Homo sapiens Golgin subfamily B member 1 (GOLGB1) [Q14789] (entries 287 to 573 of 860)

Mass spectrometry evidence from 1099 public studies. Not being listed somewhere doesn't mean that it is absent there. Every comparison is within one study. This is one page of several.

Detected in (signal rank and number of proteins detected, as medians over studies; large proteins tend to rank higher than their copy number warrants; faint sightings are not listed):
- BJ-5ta cells; no. 1400 of 6400 (1 study)
- U1 cells (Homo sapiens with Human immunodeficiency virus 1); no. 1400 of 6400 (1 study)
- liver endothelial cells; no. 1700 of 8400 (1 study)
- EBC-1 cells; no. 1300 of 5000 (2 studies, 170 to 2400)
- HEL92.1.7 cells; no. 1400 of 5800 (1 study)
- bile duct; no. 1200 of 4600 (1 study)
- bone marrow plasma cells; no. 1100 of 3900 (1 study)
- MM6 cells; no. 1400 of 5900 (1 study)
- Capan-2 cells; no. 1300 of 4900 (1 study)
- N/TERT keratinocytes; no. 1200 of 4700 (1 study)
- OKF6/TERT1 cells; no. 1200 of 4100 (1 study)
- SD-1 cells; no. 1400 of 5700 (1 study)
- UT-7 cells; no. 1400 of 5900 (1 study)
- HAP1 cells; no. 1500 of 7100 (11 studies, middle half 1100 to 3200)
- blood outgrowth endothelial cells; no. 1700 of 8300 (1 study)
- RS4;11 cells; no. 1400 of 5800 (1 study)
- interventricular septum; no. 1400 of 5400 (1 study)
- placenta; no. 740 of 1600 (1 study)
- cardiac endothelial cells; no. 1700 of 8400 (1 study)
- trophectoderm stem cells; no. 1000 of 3000 (1 study)
- OCI-AML2 cells; no. 1500 of 6100 (1 study)
- kidney cortex; no. 1300 of 4600 (2 studies, 660 to 1900)
- SNU-387 cells; no. 1500 of 6300 (2 studies, 480 to 2500)
- CaOV3 cells; no. 1400 of 5000 (1 study)
- acute myeloid leukemia cells; no. 1300 of 4300 (1 study)
- SK-MEL-239 cells; no. 1300 of 4700 (1 study)
- MCF-7 cells; no. 1300 of 4700 (29 studies, middle half 300 to 2500)
- monocyte-derived macrophages; no. 1500 of 5700 (7 studies, 850 to 3400)
- epithelium overlying fibroblastic foci; no. 970 of 2500 (1 study)
- Caco-2 cells; no. 1400 of 5200 (5 studies, 150 to 1700)
- HEK293T cells; no. 1400 of 5600 (40 studies, middle half 820 to 2700)
- NIH:OVCAR-3 cells; no. 1400 of 4900 (1 study)
- HCT116 cells; no. 1500 of 5700 (29 studies, middle half 980 to 2200)
- HepAD38 cells; no. 1300 of 4400 (1 study)
- placental villi; no. 1100 of 3200 (1 study)
- hepatocytes; no. 1300 of 4100 (5 studies, 1200 to 2700)
- intestine; no. 1000 of 2600 (1 study)
- organotypic epidermis; no. 1600 of 6700 (1 study)
- HPNE cells; no. 1400 of 4900 (1 study)
- anterior lens capsule; no. 1500 of 5500 (1 study)
- Kasumi-1 cells; no. 1400 of 5000 (2 studies, 1400 to 1500)
- HepG2 cells; no. 1600 of 6200 (19 studies, middle half 1000 to 2600)
- hESC-derived organoids; no. 1700 of 7200 (1 study)
- OV231 cells; no. 1700 of 7200 (1 study)
- RPE1 cells; no. 1400 of 4600 (3 studies, 620 to 1900)
- SIG-M5 cells; no. 1500 of 5800 (1 study)
- OCI-AML5 cells; no. 1600 of 5900 (1 study)
- pancreatic stroma; no. 910 of 2000 (1 study)
- fibroblasts; no. 1500 of 5700 (6 studies, 85 to 3100)
- lung endothelial cells; no. 1900 of 8500 (1 study)
- soleus muscle; no. 1400 of 4700 (2 studies, 490 to 2300)
- iPS cells; no. 1200 of 3400 (5 studies, 920 to 3500)
- brain endothelial cells; no. 1900 of 8500 (1 study)
- H1975 cells; no. 1100 of 3000 (1 study)
- colorectal tumor; no. 1500 of 5100 (4 studies, 1200 to 3000)
- Ishikawa cells; no. 1700 of 6800 (1 study)
- NB1 cells; no. 1900 of 8300 (2 studies, 130 to 3600)
- HBEC3-KT cells; no. 1400 of 4600 (1 study)
- MAST109 cells; no. 1900 of 8700 (1 study)
- AsPC-1 cells; no. 1500 of 5300 (2 studies, 770 to 2300)
- SET-2 cells; no. 1600 of 5900 (1 study)
- Panc-1 cells; no. 1700 of 6600 (5 studies, 310 to 3400)
- ME-1 cells; no. 1600 of 5800 (1 study)
- HPAF-II cells; no. 1200 of 3400 (2 studies, 1000 to 1400)
- U937 cells; no. 1600 of 5800 (5 studies, 310 to 2200)
- HUVEC; no. 1700 of 6500 (5 studies, 940 to 3600)
- NT2-D1 cells; no. 1500 of 4800 (1 study)
- colorectal cancer organoids; no. 1700 of 6300 (2 studies, 130 to 3200)
- Mast97 cells; no. 2000 of 8700 (1 study)
- NBL-S cells; no. 1300 of 3900 (1 study)
- prostate; no. 1400 of 4700 (2 studies, 1200 to 1700)
- trophoblast stem cells; no. 1500 of 5200 (2 studies, 160 to 2900)
- exocrine pancreas; no. 1600 of 5800 (2 studies, 1200 to 2000)
- breast tumor; no. 1400 of 4400 (6 studies, 140 to 1800)
- SCC61 cells; no. 1200 of 3300 (1 study)
- bone marrow mesenchymal stromal cells; no. 1500 of 4800 (2 studies, 900 to 2100)
- placental villi (Homo sapiens with Zika virus); no. 1200 of 3200 (1 study)
- HT-29 cells; no. 1900 of 7500 (5 studies, 38 to 3100)
- sputum; no. 920 of 1800 (1 study)
- SK-HEP-1 cells; no. 1300 of 3600 (1 study)
- intestinal organoid monolayers (Homo sapiens with microbial community); no. 1700 of 6300 (1 study)
- podocytes; no. 1100 of 2700 (2 studies, 1100 to 1200)
- cardiac fibroblasts; no. 1100 of 2400 (1 study)
- lung tumor; no. 1500 of 4700 (5 studies, 160 to 3700)
- WPMY-1 cells; no. 1200 of 3100 (1 study)
- MFM223 and MDA-MB-231 cells; no. 1800 of 6900 (1 study)
- OVSAHO cells; no. 1500 of 5000 (1 study)
- RPMI-8226 cells; no. 1700 of 6200 (2 studies, 510 to 2900)
- kidney endothelial cells; no. 2000 of 8500 (1 study)
- small airway; no. 1100 of 2600 (1 study)
- ovarian tumor; no. 1900 of 7300 (3 studies, 810 to 2300)
- SK-N-BE(2) cells (Homo sapiens with Human alphaherpesvirus 3); no. 1700 of 5600 (1 study)
- NCI-H838 cells; no. 1200 of 3100 (1 study)
- dermal microvascular endothelial cells; no. 1800 of 6700 (2 studies, 110 to 3500)
- A431 cells; no. 2000 of 8000 (2 studies, 1700 to 2300)
- OMM2.3 cells; no. 1300 of 3300 (1 study)
- kidney tubules; no. 1600 of 5000 (1 study)
- SQ20B cells; no. 1300 of 3200 (1 study)
- KM12 cells; no. 1700 of 5500 (2 studies, 740 to 2600)
- dermal fibroblasts; no. 1700 of 5300 (10 studies, middle half 1000 to 2400)
- MCF10A cells; no. 1800 of 6000 (8 studies, middle half 1300 to 2200)
- exocrine pancreas parenchyma; no. 1100 of 2500 (1 study)
- KCNR cells; no. 2100 of 8700 (1 study)
- limbal epithelial stem cells; no. 1500 of 4100 (1 study)
- colon organoids; no. 1300 of 3300 (3 studies, 250 to 1600)
- thyroid gland; no. 1500 of 4100 (2 studies, 820 to 2100)
- stem cell-derived cardiomyocyte aggregates; no. 1400 of 4000 (1 study)
- breast; no. 1800 of 5900 (3 studies, 1500 to 3700)
- endothelial colony forming cells; no. 2100 of 8300 (1 study)
- MKL-1 cells (Homo sapiens with Merkel cell polyomavirus); no. 1400 of 3900 (1 study)
- Huh1 cells; no. 1800 of 5900 (2 studies, 230 to 3300)
- neutrophils; no. 1200 of 2700 (2 studies, 710 to 1700)
- adipose-derived stem cells; no. 1300 of 3100 (1 study)
- VCaP cells; no. 1900 of 6300 (2 studies, 750 to 3000)
- HEK293 cells; no. 1800 of 6000 (44 studies, middle half 990 to 2400)
- articular chondrocytes; no. 2000 of 7200 (1 study)
- KM12C cells; no. 1900 of 6800 (1 study)
- macrophages; no. 1400 of 3600 (2 studies, 910 to 1900)
- OECM-1 cells; no. 1900 of 6700 (1 study)
- kidney; no. 1500 of 3900 (5 studies, 590 to 3000)
- right atrium; no. 1700 of 5200 (2 studies, 1100 to 2300)
- SiHa cells (Homo sapiens with Human papillomavirus type 16); no. 1500 of 3900 (1 study)
- SH-SY5Y cells; no. 2100 of 7500 (13 studies, middle half 1300 to 3600)
- MIA PaCa-2 cells; no. 1900 of 6100 (7 studies, 250 to 3500)
- peripheral blood AML blasts; no. 1800 of 5500 (1 study)
- HepaRG cells; no. 1200 of 2400 (1 study)
- hepatocyte spheroids; no. 1300 of 3100 (1 study)
- NCI-H2030 cells; no. 1900 of 6200 (1 study)
- glioblastoma stem cells; no. 1300 of 2900 (2 studies, 550 to 2100)
- HFF-1 cells (Homo sapiens with Monkeypox virus); no. 1300 of 3000 (1 study)
- skin fibroblasts; no. 1500 of 3800 (7 studies, 940 to 2000)
- lymph node perfusate; no. 940 of 1500 (1 study)
- brain microvascular endothelial cells; no. 1700 of 4900 (5 studies, 1600 to 2500)
- MDA-MB-231 cells; no. 1700 of 4900 (29 studies, middle half 700 to 2300)
- KURAMOCHI cells; no. 1800 of 5100 (1 study)
- platelets; no. 1500 of 3500 (4 studies, 1100 to 2600)
- OCI-AML3 cells; no. 1800 of 5100 (2 studies, 1300 to 2200)
- DLD-1 cells; no. 1700 of 4600 (7 studies, 590 to 3300)
- iPSC-derived cortical neurons; no. 1800 of 5500 (2 studies, 910 to 2800)
- melanoma; no. 2200 of 7400 (2 studies, 63 to 4200)
- 22Rv1 cells; no. 1800 of 5100 (6 studies, 590 to 2800)
- C3A cells; no. 1500 of 3400 (1 study)
- NCI-H1975 cells; no. 1900 of 5500 (2 studies, 1300 to 2500)
- AMO-1 cells; no. 1800 of 5300 (1 study)
- iPSC-derived cardiomyocytes; no. 2000 of 6100 (6 studies, 880 to 3200)
- JSQ-3 cells; no. 1500 of 3300 (1 study)
- brainstem organoids; no. 1400 of 3000 (1 study)
- glioblastoma cells; no. 2100 of 6800 (4 studies, 220 to 3000)
- NLF cells; no. 1500 of 3600 (1 study)
- T47D cells; no. 1700 of 4300 (8 studies, middle half 360 to 2000)
- peripheral blood leukemia cells; no. 1900 of 5600 (3 studies, 1700 to 2000)
- HMC3 cells; no. 2300 of 8100 (2 studies, 1300 to 3400)
- KG-1 cells; no. 2000 of 6000 (1 study)
- THP-1 cells; no. 2000 of 5900 (13 studies, middle half 1200 to 3100)
- umbilical vein endothelial cells; no. 2000 of 5600 (4 studies, 1700 to 2400)
- myospheres; no. 1300 of 2500 (1 study)
- JHOC-5 cells; no. 2200 of 6900 (2 studies, 1900 to 2500)
- pancreas; no. 1600 of 3600 (6 studies, 1000 to 2100)
- epidermal keratinocytes; no. 1500 of 3400 (2 studies, 770 to 2300)
- MM.1S cells; no. 2000 of 5900 (7 studies, 57 to 3800)
- 1411H cells; no. 1200 of 2100 (1 study)
- EA.hy926 cells; no. 2400 of 7900 (2 studies, 1500 to 3200)
- HFF-1 cells; no. 1800 of 4700 (4 studies, 730 to 3100)
- NUGC cells; no. 1300 of 2200 (1 study)
- LS174T cells; no. 1800 of 4700 (2 studies, 1700 to 2000)
- cultured adipocytes; no. 2100 of 6000 (1 study)
- PC-3 cells; no. 2000 of 5800 (10 studies, middle half 790 to 2700)
- temporal cortex; no. 2000 of 5300 (1 study)
- MelJuSo cells; no. 1900 of 5000 (2 studies, 1200 to 2600)
- HFE145 cells; no. 1300 of 2400 (1 study)
- DAOY cells; no. 2100 of 5900 (2 studies, 1100 to 3100)
- hCMEC/D3 cells; no. 2000 of 5500 (2 studies, 1500 to 2500)
- KM12SM cells; no. 2200 of 6700 (1 study)
- pluripotent stem cell-derived neurons; no. 1700 of 4100 (1 study)
- OE33 cells; no. 1800 of 4600 (2 studies, 1600 to 2100)
- kidney organoids; no. 1800 of 4200 (1 study)
- PSN1 cells; no. 2600 of 8900 (1 study)
- lung microvascular endothelial cells; no. 1900 of 4600 (1 study)
- PeTa cells; no. 1700 of 3700 (1 study)
- Ramos cells; no. 2100 of 5500 (4 studies, 1200 to 2400)
- CuFi-5 cells; no. 1700 of 3700 (1 study)
- meninges; no. 1400 of 2400 (1 study)
- pancreatic cancer cells; no. 2200 of 6300 (3 studies, 25 to 3400)
- ES-2 cells; no. 1900 of 4800 (1 study)
- NB4 cells; no. 2000 of 4900 (2 studies, 1200 to 2700)
- trophectoderm-like cells; no. 2600 of 8600 (1 study)
- MDA-MB-435 cells; no. 1300 of 2000 (1 study)
- LX-2 cells; no. 2400 of 7300 (2 studies, 2200 to 2600)
- aortic smooth muscle cells; no. 2100 of 5300 (1 study)
- type 1 skeletal muscle fibers; no. 1200 of 1900 (1 study)
- amnion; no. 1300 of 2100 (1 study)
- AML cells; no. 2200 of 6000 (3 studies, 570 to 4200)
- left ventricle; no. 2300 of 6200 (3 studies, 1700 to 4400)
- K562 cells; no. 2400 of 6900 (16 studies, middle half 1800 to 4000)
- nasal epithelium ALI culture; no. 1900 of 4300 (1 study)
- keratinocytes; no. 1900 of 4200 (4 studies, 1600 to 2300)
- cerebral organoids; no. 2300 of 6100 (7 studies, 590 to 3400)
- nasal epithelium ALI culture (Homo sapiens with Severe acute respiratory syndrome coronavirus 2); no. 1900 of 4300 (1 study)
- HMy2.C1R cells; no. 2600 of 7700 (1 study)
- THP-1 macrophages; no. 2100 of 4900 (7 studies, 120 to 3200)
- adipocytes; no. 1800 of 3700 (2 studies, 800 to 2800)
- OPM-2 cells; no. 2700 of 8100 (1 study)
- SW480 cells; no. 2500 of 6900 (7 studies, 340 to 3800)
- WaGa cells (Homo sapiens with Merkel cell polyomavirus); no. 1900 of 4200 (1 study)
- MOLM-13 cells; no. 2600 of 7600 (2 studies, 1300 to 3900)
- myotubes; no. 1800 of 3700 (2 studies, 1300 to 2300)
- peripheral blood leukocytes; no. 1900 of 4100 (1 study)
- Huh-7 Lunet cells; no. 1600 of 2700 (1 study)
- paraganglioma; no. 1800 of 3500 (1 study)
- SW1463 cells; no. 2800 of 8600 (1 study)
- NT2 cells; no. 2400 of 6100 (2 studies, 1200 to 3600)
- QH cells; no. 1800 of 3500 (1 study)
- monocytes; no. 1900 of 3900 (1 study)
- left atrium; no. 2200 of 5300 (1 study)
- subcutaneous adipose tissue; no. 1700 of 3100 (2 studies, 1500 to 2000)
- 92-1 cells; no. 1700 of 2900 (1 study)
- HEK293A cells; no. 2000 of 4400 (1 study)
- SW620 cells; no. 2500 of 6700 (4 studies, 1600 to 4500)
- meningioma; no. 1400 of 2100 (1 study)
- liver metastasis; no. 2600 of 7000 (1 study)
- liver; no. 2200 of 4900 (13 studies, middle half 1200 to 2800)
- IGROV1 cells; no. 2300 of 5200 (1 study)
- BLM cells; no. 2800 of 7700 (1 study)
- NCI-H292 cells; no. 2400 of 6000 (1 study)
- A549-ACE2 cells (Homo sapiens with Severe acute respiratory syndrome-related coronavirus); no. 2400 of 5700 (1 study)
- A375R cells; no. 2400 of 5600 (1 study)
- medulloblastoma; no. 2800 of 7700 (2 studies, 1900 to 3600)
- RCC4 cells; no. 2500 of 6300 (1 study)
- H441 cells; no. 2800 of 7600 (3 studies, 500 to 2900)
- coronary artery endothelial cells; no. 2200 of 4800 (1 study)
- VL-17A cells; no. 2500 of 6100 (1 study)
- pancreatic ductal adenocarcinoma xenograft (Homo sapiens with Mus musculus); no. 1700 of 2800 (1 study)
- LPS141 cells; no. 2600 of 6600 (1 study)
- OV81.2 cells; no. 2700 of 7200 (1 study)
- WI-38 cells; no. 1600 of 2500 (1 study)
- ACH-3P cells; no. 1600 of 2600 (1 study)
- neural stem cells; no. 3000 of 8400 (2 studies, 2600 to 3300)
- alveolar type 2 epithelial cells; no. 1600 of 2600 (1 study)
- Jurkat cells; no. 2600 of 6500 (13 studies, middle half 1700 to 3700)
- memory T cells; no. 2400 of 5500 (1 study)
- cholangiocytes; no. 2800 of 7500 (1 study)
- HUVEC-CS cells; no. 2500 of 5900 (1 study)
- ascending colon; no. 1600 of 2300 (1 study)
- HEK293T cells (Homo sapiens with Severe acute respiratory syndrome coronavirus 2); no. 2400 of 5200 (1 study)
- breast cell lines; no. 1600 of 2300 (1 study)
- neural progenitor cells; no. 2700 of 6700 (2 studies, 1800 to 3600)
- Merkel cell carcinoma xenograft tumor (Homo sapiens with Mus musculus); no. 3400 of 11000 (1 study)
- induced regulatory T cells; no. 2000 of 3500 (1 study)
- skin; no. 2000 of 3600 (8 studies, middle half 1900 to 2500)
- CD4+ T cells; no. 3000 of 7700 (2 studies, 2200 to 3700)
- circulating osteoprogenitor cells; no. 1800 of 2900 (1 study)
- AML blasts; no. 2600 of 5800 (2 studies, 2400 to 2700)
- RD cells; no. 3000 of 7700 (2 studies, 1700 to 4200)
- glioma stem cells; no. 2500 of 5300 (2 studies, 1800 to 3200)
- QBI-293 cells; no. 2900 of 7000 (1 study)
- mature monocyte-derived dendritic cells (Homo sapiens with human herpesvirus 1); no. 2100 of 3800 (1 study)
- choroid plexus organoids; no. 2700 of 6300 (1 study)
- activated CD4+ T cells; no. 2000 of 3400 (1 study)
- oral squamous cell carcinoma; no. 2300 of 4600 (1 study)
- H9 embryonic stem cells; no. 2300 of 4600 (1 study)
- endometrium; no. 2200 of 4000 (1 study)
- tonsil; no. 2500 of 5000 (1 study)
- white matter; no. 2900 of 6900 (1 study)
- OMM2.5 cells; no. 2000 of 3400 (1 study)
- gingival fibroblasts (Homo sapiens with Human alphaherpesvirus 1); no. 2500 of 5200 (1 study)
- adrenal gland; no. 2900 of 6900 (2 studies, 2600 to 3200)
- imBMEP-A cells; no. 2100 of 3500 (1 study)
- T cells; no. 2400 of 4400 (5 studies, 1800 to 2700)
- Burkitt lymphoma tumor; no. 2500 of 4900 (1 study)
- MUTZ-3 cells; no. 2300 of 4200 (1 study)
- dental pulp stem cells; no. 2400 of 4400 (1 study)
- OCI cells; no. 1900 of 2900 (1 study)
- CD34+ bone marrow cells; no. 2300 of 4100 (1 study)
- KG-1a cells; no. 2800 of 6000 (1 study)
- mature monocyte-derived dendritic cells (Homo sapiens with human herpesvirus 2); no. 2300 of 3800 (1 study)
- Caki-1 cells; no. 2100 of 3400 (1 study)
- brain organoids (Homo sapiens with Oropouche virus); no. 2600 of 5200 (1 study)
- brown adipocytes; no. 2000 of 3100 (1 study)
- iPSC-derived endothelial cells; no. 3000 of 6700 (1 study)
- HGEK-16 gingival keratinocytes; no. 2100 of 3100 (1 study)
- MEG-01 cells; no. 3200 of 7300 (2 studies, 1600 to 4700)
- AGS cells; no. 2700 of 5300 (3 studies, 2200 to 3600)
- SK-N-SH cells (Homo sapiens with West Nile virus); no. 2100 of 3200 (1 study)
- pelvis bone marrow; no. 2800 of 5500 (1 study)
- skin organoid epidermis; no. 3100 of 7100 (1 study)
- HGEK-16 gingival keratinocytes (Homo sapiens with Aggregatibacter aphrophilus with Aggregatibacter actinomycetemcomitans); no. 2200 of 3300 (1 study)
- SK-N-SH cells (Homo sapiens with Japanese encephalitis virus); no. 2100 of 3200 (1 study)